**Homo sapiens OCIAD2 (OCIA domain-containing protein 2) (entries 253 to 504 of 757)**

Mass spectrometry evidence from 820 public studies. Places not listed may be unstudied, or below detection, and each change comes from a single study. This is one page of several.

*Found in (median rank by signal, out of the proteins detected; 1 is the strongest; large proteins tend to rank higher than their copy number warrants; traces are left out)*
* cervical squamous cell carcinoma cells: no. 2000 of 6300 (1 study)
* lung tumor: no. 1700 of 4700 (5 studies, 940 to 2800)
* pericytes (Homo sapiens with Human immunodeficiency virus 1 with Severe acute respiratory syndrome coronavirus 2): no. 2000 of 6500 (1 study)
* SUM159PT cells: no. 1900 of 5500 (5 studies, 670 to 2400)
* iPSC-derived cardiac cells: no. 2100 of 6800 (1 study)
* H4 cells: no. 1800 of 5100 (1 study)
* H1944 cells: no. 1300 of 2700 (1 study)
* MDA-MB-415 cells: no. 1600 of 4000 (1 study)
* LM2 cells: no. 2200 of 7400 (1 study)
* MDA-MB-468 cells: no. 2000 of 5600 (5 studies, 1500 to 3200)
* KYSE-270 cells: no. 2400 of 8300 (1 study)
* alveolar type 2 epithelial cells: no. 1300 of 2600 (1 study)
* brain endothelial cells: no. 2400 of 8500 (1 study)
* NCI-H292 cells: no. 1200 of 2000 (1 study)
* SK-N-SH cells: no. 1500 of 3300 (1 study)
* fibroblasts (Homo sapiens with Human betaherpesvirus 5): no. 2200 of 6900 (1 study)
* A549-ACE2 cells (Homo sapiens with Severe acute respiratory syndrome coronavirus 2): no. 2000 of 5700 (1 study)
* HLE-B3 cells: no. 1800 of 4600 (1 study)
* H9 embryonic stem cells: no. 1800 of 4600 (1 study)
* activated CD4+ T cells: no. 1600 of 3400 (1 study)
* intestinal epithelial cell monolayers: no. 2000 of 5500 (1 study)
* stem cell-derived islets: no. 1800 of 4700 (1 study)
* PEER cells: no. 1600 of 3400 (1 study)
* hepatic progenitor cells: no. 1600 of 3400 (1 study)
* leukemic stem/progenitor cells: no. 2400 of 7800 (1 study)
* mesenchymal stem cells: no. 1400 of 2700 (1 study)
* MDA-MB-436 cells: no. 1100 of 1600 (1 study)
* CD4+ CAR-T cells: no. 1900 of 5100 (1 study)
* LOUCY cells: no. 1600 of 3600 (1 study)
* DLD-1 cells: no. 2200 of 6600 (5 studies, 1300 to 2500)
* hepatic stellate cells: no. 2200 of 6400 (1 study)
* A549-ACE2 cells (Homo sapiens with Severe acute respiratory syndrome-related coronavirus): no. 2100 of 5700 (1 study)
* prostate cancer organoids: no. 2300 of 7100 (1 study)
* colorectal tumor: no. 1700 of 4000 (5 studies, 1000 to 1900)
* OPM-2 cells: no. 2500 of 8100 (1 study)
* A549 cells (Homo sapiens with Simian adenovirus Y25 with Severe acute respiratory syndrome coronavirus 2): no. 2200 of 6400 (1 study)
* NCI-H1975 cells: no. 2100 of 5500 (2 studies, 1800 to 2300)
* CD8+ T cells: no. 1500 of 2900 (1 study)
* HL-60 cells: no. 2100 of 5500 (2 studies, 1700 to 2500)
* SUIT-2 cells: no. 1400 of 2500 (1 study)
* CD4+CCR6+ T cells: no. 2000 of 5000 (1 study)
* memory T cells: no. 2100 of 5500 (1 study)
* HCT116 cells: no. 2100 of 5700 (25 studies, middle half 2000 to 2800)
* ALL-SIL cells: no. 1600 of 3300 (1 study)
* kidney organoids: no. 1800 of 4200 (1 study)
* frontal lobe: no. 1500 of 2900 (1 study)
* cortical plate: no. 1400 of 2600 (1 study)
* colon cancer cells: no. 2200 of 6100 (1 study)
* A549 cells (Homo sapiens with Influenza B virus): no. 2100 of 5300 (1 study)
* glioblastoma cells: no. 2300 of 6800 (4 studies, 2000 to 3200)
* colon: no. 1900 of 4400 (7 studies, 1000 to 2900)
* SW1463 cells: no. 2600 of 8600 (1 study)
* hESC-derived organoids: no. 2400 of 7200 (1 study)
* Flp-In T-REx 293 cells: no. 2600 of 8300 (1 study)
* pancreatic cancer cell lines: no. 1700 of 3500 (1 study)
* SK-MEL-2 cells: no. 2300 of 6600 (1 study)
* diffuse intrinsic pontine glioma cells: no. 1500 of 2600 (1 study)
* lymph node: no. 1300 of 2000 (1 study)
* SW480 and SW620 cells: no. 1800 of 3700 (1 study)
* iPSC-derived cardiomyocytes: no. 2400 of 6500 (3 studies, 1900 to 3300)
* CCRF-CEM cells: no. 1800 of 3600 (1 study)
* CD34+ hematopoietic stem/progenitor cells: no. 2400 of 7000 (1 study)
* D283 Med cells: no. 2900 of 9600 (1 study)
* MOLM-13 cells: no. 2600 of 7600 (2 studies, 1300 to 3800)
* Caki-1 cells: no. 1500 of 2800 (2 studies, 1200 to 1900)
* T-REx-293 cells: no. 2800 of 8900 (1 study)
* pancreatic cancer cells: no. 2500 of 7000 (2 studies, 1900 to 3000)
* umbilical vein endothelial cells: no. 2200 of 5600 (4 studies, 1100 to 3800)
* HGEK-16 gingival keratinocytes: no. 1600 of 3100 (1 study)
* KBM-7 cells: no. 2600 of 7500 (1 study)
* breast cell lines: no. 1400 of 2300 (1 study)
* renal proximal tubular epithelial cells (Homo sapiens with BK polyomavirus): no. 2600 of 7500 (1 study)
* regulatory T cells: no. 1700 of 3100 (1 study)
* HEK293 cells: no. 2200 of 5400 (29 studies, middle half 1700 to 3200)
* PC-3 and PC-3M cells: no. 1500 of 2600 (1 study)
* GP2d cells: no. 2400 of 6200 (1 study)
* conventional CD4+ T cells: no. 1600 of 3000 (1 study)
* mesangial cells: no. 2500 of 6800 (1 study)
* renal proximal tubular epithelial cells: no. 2600 of 7500 (1 study)
* prostate tumor orthograft (Homo sapiens with Mus musculus): no. 1600 of 3000 (1 study)
* HGEK-16 gingival keratinocytes (Homo sapiens with Aggregatibacter aphrophilus with Aggregatibacter actinomycetemcomitans): no. 1800 of 3300 (1 study)
* SKM-1 cells: no. 2400 of 6000 (1 study)
* A549-hACE2 cells: no. 2500 of 6700 (1 study)
* iPS cells: no. 1900 of 3800 (4 studies, 920 to 2000)
* thyroid gland: no. 1900 of 4000 (3 studies, 840 to 2400)
* transplanted colon organoids: no. 2100 of 4700 (1 study)
* iPSC-derived retinal pigment epithelium: no. 2700 of 7600 (1 study)
* HGEK-16 gingival keratinocytes (Homo sapiens with Aggregatibacter actinomycetemcomitans): no. 1800 of 3300 (1 study)
* QBI-293 cells: no. 2600 of 7000 (1 study)
* craniopharyngioma: no. 1900 of 3600 (1 study)
* A549-hACE2 cells (Homo sapiens with Severe acute respiratory syndrome coronavirus 2): no. 2600 of 6700 (1 study)
* P12-ICHIKAWA cells: no. 1800 of 3300 (1 study)
* colorectal adenoma: no. 2300 of 5200 (2 studies, 1600 to 2900)
* lung: no. 2300 of 5300 (6 studies, 990 to 3200)
* HMC3 cells: no. 2800 of 8100 (2 studies, 2600 to 3000)
* AML cells: no. 2300 of 5400 (2 studies, 1300 to 3300)
* dermal microvascular endothelial cells: no. 2600 of 6700 (2 studies, 2400 to 2700)
* MOLT-16 cells: no. 1800 of 3400 (1 study)
* KM12L4a cells: no. 2400 of 5600 (1 study)
* HSB-2 cells: no. 1900 of 3300 (1 study)
* T cells: no. 2200 of 4800 (4 studies, 630 to 2500)
* MDA-MB-231-LM2 cells: no. 2400 of 5600 (1 study)
* placenta barrier model: no. 2700 of 7000 (1 study)
* HGEK-16 gingival keratinocytes (Homo sapiens with Aggregatibacter aphrophilus): no. 1900 of 3300 (1 study)
* SCC-25 cells: no. 1800 of 3300 (1 study)
* MCF-7 cells: no. 2500 of 5900 (21 studies, middle half 1700 to 3400)
* SU-DIPGXIII cells: no. 1700 of 2600 (1 study)
* Panc-1 cells: no. 2600 of 6600 (5 studies, 1900 to 3800)
* A431/CCKBR cells: no. 1900 of 3500 (1 study)
* skin: no. 2400 of 5300 (2 studies, 2200 to 2600)
* adrenal gland: no. 2600 of 6300 (1 study)
* KARPAS-45 cells: no. 1900 of 3400 (1 study)
* medulloblastoma: no. 2900 of 7700 (2 studies, 2700 to 3100)
* T-ALL cells: no. 2300 of 4800 (2 studies, 1300 to 3200)
* SK-N-SH cells (Homo sapiens with West Nile virus): no. 1900 of 3200 (1 study)
* cardiac fibroblasts: no. 1700 of 2400 (1 study)
* granulosa cells: no. 2300 of 4600 (3 studies, 2100 to 2900)
* embryonic stem cells: no. 2900 of 7200 (5 studies, 1200 to 3400)
* ovarian clear cell carcinoma cells: no. 2600 of 6100 (1 study)
* skin tumor: no. 2700 of 6500 (1 study)
* Hs 578T cells: no. 2600 of 5800 (1 study)
* HFFF-TERT fibroblasts (Homo sapiens with Human betaherpesvirus 5): no. 2900 of 7000 (2 studies, 2700 to 3000)
* endothelial colony forming cells: no. 3100 of 8300 (1 study)
* medulloblastoma tumor: no. 3100 of 8300 (1 study)
* OECM-1 cells: no. 2800 of 6700 (1 study)
* NCI-H2030 cells: no. 2400 of 5000 (1 study)
* BLM cells: no. 3000 of 7700 (1 study)
* cardiac organoids: no. 2400 of 5000 (2 studies, 1500 to 3300)
* HMy2.C1R cells: no. 3100 of 7700 (1 study)
* Kasumi-1 cells: no. 2500 of 5200 (2 studies, 2400 to 2700)
* CA1 region of hippocampus: no. 2600 of 5300 (1 study)
* perirhinal cortex: no. 2500 of 4900 (1 study)
* cultured cancer cells: no. 3200 of 8300 (1 study)
* HAP1 cells: no. 3000 of 7100 (7 studies, 2600 to 4900)
* SeAx cells: no. 2100 of 3500 (1 study)
* EOL-1 cells: no. 2700 of 5900 (1 study)
* hTERT RPE-1 cells: no. 3200 of 7800 (2 studies, 2500 to 3800)
* SW1990 cells: no. 3000 of 7000 (1 study)
* dermal lymphatic endothelial cells: no. 2400 of 4600 (1 study)
* pancreatic islets: no. 2400 of 4700 (3 studies, 2300 to 2600)
* peripheral blood leukocytes: no. 2300 of 4100 (1 study)
* kidney tubulointerstitium: no. 3000 of 6800 (1 study)
* Ramos cells: no. 2600 of 5400 (4 studies, 1500 to 3500)
* OCI-Ly1 cells: no. 3200 of 7900 (1 study)
* thymus: no. 2000 of 3100 (1 study)
* endometrium: no. 2300 of 4000 (1 study)
* ileum: no. 2200 of 3500 (1 study)
* CD3+ T cells: no. 2000 of 3100 (1 study)
* PeTa cells: no. 2200 of 3700 (1 study)
* SK-N-SH cells (Homo sapiens with Japanese encephalitis virus): no. 2100 of 3200 (1 study)
* peripheral blood leukemia cells: no. 2800 of 5700 (2 studies, 2700 to 2900)
* acute myeloid leukemia cells: no. 2400 of 4300 (1 study)
* urothelial cells (Homo sapiens with BK polyomavirus): no. 3200 of 7500 (1 study)
* SD-1 cells: no. 2800 of 5700 (1 study)
* iPSC-derived neural cells: no. 3400 of 8300 (1 study)
* pancreas: no. 3000 of 6300 (2 studies, 2500 to 3500)
* SW48 cells: no. 2200 of 3400 (1 study)
* BT-20 cells: no. 3000 of 6000 (2 studies, 1700 to 4200)
* induced hepatocytes: no. 2900 of 5900 (1 study)
* exocrine pancreas parenchyma: no. 2900 of 5900 (1 study)
* ovarian carcinoma: no. 2500 of 4400 (1 study)
* hippocampus: no. 2500 of 4200 (3 studies, 1700 to 2600)
* MIA PaCa-2 cells: no. 3000 of 6100 (8 studies, middle half 2500 to 3600)
* breast: no. 3000 of 5900 (1 study)
* bone marrow plasma cells: no. 2700 of 4900 (2 studies, 2200 to 3200)
* NB4 cells: no. 3000 of 6000 (1 study)
* embryoid bodies: no. 3300 of 7200 (1 study)
* PNT1A cells: no. 2900 of 5300 (1 study)
* 22Rv1 cells: no. 3000 of 5800 (2 studies, 2500 to 3500)
* NLF cells: no. 2300 of 3600 (1 study)
* retinal pigment epithelium: no. 3300 of 7100 (1 study)
* iPSC-derived neuronal cells: no. 3500 of 7600 (1 study)
* urothelial tumoroids: no. 2400 of 3800 (1 study)
* MM.1S cells: no. 3000 of 5600 (6 studies, 2200 to 3600)
* PLB-985 cells: no. 3100 of 5900 (1 study)
* teratoma: no. 2300 of 3400 (1 study)
* Ewing sarcoma xenograft tumors (Homo sapiens with Mus musculus): no. 3000 of 5600 (1 study)
* stem cell-derived cerebral organoids: no. 3000 of 5600 (1 study)
* cortical organoids: no. 2800 of 4700 (2 studies, 2200 to 3400)
* SKOV3-IP1 cells: no. 3200 of 6300 (1 study)
* entorhinal cortex: no. 2800 of 4800 (1 study)
* urothelial cells: no. 3600 of 7500 (1 study)
* 1BR3-hTERT cells: no. 3600 of 7400 (1 study)
* Ewing sarcoma cells: no. 3600 of 7300 (1 study)
* dermal fibroblasts: no. 3600 of 7500 (2 studies, 2900 to 4400)
* foreskin fibroblasts: no. 3000 of 4900 (2 studies, 1700 to 4200)
* urothelial tumor cells: no. 2600 of 3700 (1 study)
* Mast97 cells: no. 4000 of 8700 (1 study)
* CD34+ bone marrow cells: no. 2700 of 4100 (1 study)
* JJN-3 cells: no. 3900 of 8400 (1 study)
* ERα-CALUX cells: no. 2900 of 4700 (1 study)
* metastatic pancreatic ductal adenocarcinoma tumor: no. 3500 of 7000 (1 study)
* fibroblasts: no. 3600 of 7200 (2 studies, 3000 to 4200)
* nasal mucosa: no. 2700 of 4000 (1 study)
* HFF-1 cells (Homo sapiens with Human betaherpesvirus 5): no. 3100 of 5100 (1 study)
* RC-K8 cells: no. 3900 of 7800 (1 study)
* stem cell-derived cardiomyocyte aggregates: no. 2700 of 4000 (1 study)
* KG-1a cells: no. 3400 of 6000 (1 study)
* liver sinusoidal endothelial cells: no. 3600 of 6800 (1 study)
* fibroblasts (Homo sapiens with human cytomegalovirus): no. 3600 of 6600 (1 study)
* cancer-associated fibroblasts: no. 3500 of 6400 (1 study)
* COR-L24 cells: no. 4100 of 8500 (1 study)
* frontal cortex: no. 2900 of 4100 (1 study)
* KURAMOCHI cells: no. 3200 of 5100 (1 study)
* THP-1 cells: no. 3600 of 6300 (4 studies, 2500 to 4100)
* tumor pericytes: no. 3400 of 5600 (1 study)
* prefrontal cortex: no. 4200 of 8500 (1 study)
* peripheral blood mononuclear cells: no. 3600 of 6300 (3 studies, 3400 to 4300)
* T47D cells: no. 3600 of 6400 (2 studies, 2900 to 4300)
* THP-1 macrophages: no. 3400 of 5600 (2 studies, 3100 to 3700)
* pleura: no. 3400 of 5500 (1 study)
* OVSAHO cells: no. 3200 of 5000 (1 study)
* HFFF2 cells (Homo sapiens with Human betaherpesvirus 5): no. 3800 of 6800 (1 study)
* MAST109 cells: no. 4300 of 8700 (1 study)
* HFFF-TERT fibroblasts: no. 3900 of 6900 (2 studies, 2800 to 4900)
* kidney tubules: no. 3300 of 5000 (1 study)
* KMS-34 cells: no. 3200 of 4700 (1 study)
* OVCAR-8 cells: no. 3800 of 6300 (2 studies, 3400 to 4200)
* iPSC-derived midbrain progenitor cells: no. 3900 of 6700 (1 study)
* exocrine pancreas: no. 3600 of 5800 (2 studies, 3400 to 3900)
* RPMI 8226 cells: no. 3400 of 4900 (1 study)
* giant cell tumor of bone cells: no. 4100 of 7000 (1 study)
* mammary xenograft tumor (Homo sapiens with Mus musculus): no. 4400 of 8100 (1 study)
* pluripotent stem cells: no. 3700 of 5600 (1 study)
* colon goblet cells: no. 4000 of 6800 (1 study)
* HFFF-TERT fibroblasts (Homo sapiens with Vaccinia virus): no. 4100 of 6900 (2 studies, 3300 to 5000)
* MM6 cells: no. 3900 of 5900 (1 study)
* left ventricle: no. 4100 of 6700 (2 studies, 4100 to 4200)
* cultured breast cell line: no. 4200 of 6900 (1 study)
* Mono-Mac-6 cells: no. 3900 of 6000 (1 study)
* cerebral cortex: no. 4000 of 6200 (2 studies, 3600 to 4500)
* NCI-H1568 cells: no. 4300 of 7200 (1 study)
* 293T cells: no. 4500 of 7600 (1 study)
* MV4-11 cells: no. 4800 of 8400 (2 studies, 4400 to 5200)
* KCNR cells: no. 4900 of 8700 (1 study)
* ML-2 cells: no. 4000 of 5800 (1 study)
* K562 cells: no. 4100 of 5800 (1 study)
* 293T cells (Homo sapiens with Severe acute respiratory syndrome coronavirus 2): no. 4700 of 7600 (1 study)
* pancreatic neuroendocrine neoplasm: no. 4500 of 7000 (1 study)
* NCI-H929 cells: no. 5000 of 8500 (1 study)
* LNCaP AI cells: no. 4600 of 6700 (1 study)
* HFFF2 cells: no. 4600 of 6700 (1 study)
* osteosarcoma cells: no. 4800 of 7100 (1 study)
* osteoblasts: no. 4800 of 7100 (1 study)
* HEK293 Flp-In cells: no. 5200 of 8400 (1 study)
* thoracic aorta: no. 4700 of 6800 (1 study)
* Huh7 cells (Homo sapiens with Severe acute respiratory syndrome coronavirus 2): no. 5100 of 7600 (1 study)
* microglia: no. 5100 of 7200 (1 study)

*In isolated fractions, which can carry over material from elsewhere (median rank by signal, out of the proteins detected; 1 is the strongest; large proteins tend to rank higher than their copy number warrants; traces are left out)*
* NCI-H358 tumoroids, extracellular matrix extract: no. 16 of 2500 (1 study)
* U2OS cells, mitochondrial membranes: no. 35 of 3600 (1 study)
* U2OS cells, mitochondria-enriched membranes: no. 95 of 3900 (1 study)
* induced pluripotent stem cells, mitochondria-enriched membranes: no. 89 of 3300 (1 study)